Title: Saccharomyces cerevisiae YPR089W – Dilute domain-containing protein YPR089W

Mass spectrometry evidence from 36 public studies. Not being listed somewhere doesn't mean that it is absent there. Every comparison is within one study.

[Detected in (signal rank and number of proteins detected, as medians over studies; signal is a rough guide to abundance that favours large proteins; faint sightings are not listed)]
- cultured cells  #2200 of 3800 (32 studies, middle half 1900 to 2400)

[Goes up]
- nitrogen limitation (C/N 30) vs carbon limitation, in Saccharomyces cerevisiae chemostat cultures at dilution rate 0.2 per hour: 2-fold (n=2)
- nitrogen limitation (C/N 50) vs carbon limitation, in Saccharomyces cerevisiae chemostat cultures at dilution rate 0.2 per hour: 2.6-fold (n=2)
- nitrogen limitation (C/N 115) vs carbon limitation, in Saccharomyces cerevisiae chemostat cultures at dilution rate 0.2 per hour: 2.8-fold (n=2)

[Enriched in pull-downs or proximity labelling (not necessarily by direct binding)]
- GFP-Sgt1 pull-down vs GFP alone, at 30 °C, in anti-GFP pull-downs from Saccharomyces cerevisiae cells expressing GFP or GFP-Sgt1: 2.3-fold (n=4)
- GFP-Sgt1 pull-down vs GFP alone, after heat shock at 42 °C for 30 min, in anti-GFP pull-downs from Saccharomyces cerevisiae cells expressing GFP or GFP-Sgt1: 2.1-fold (n=4)

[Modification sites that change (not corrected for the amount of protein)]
- S814 phosphorylation (O13585): starvation vs exponential growth, in Saccharomyces cerevisiae BY4741 cells: 1.9-fold lower (n=2)
- S818 phosphorylation (O13585): nitrogen starvation vs exponential growth, wild type, in Saccharomyces cerevisiae wild-type cells grown in synthetic dextrose complete medium: 1.5-fold lower (n=6)
- S821 phosphorylation (O13585): rapamycin for 1 h vs untreated, in npr1 deletion cells, in Saccharomyces cerevisiae cells grown in synthetic dextrose complete medium: 1.6-fold higher (n=3)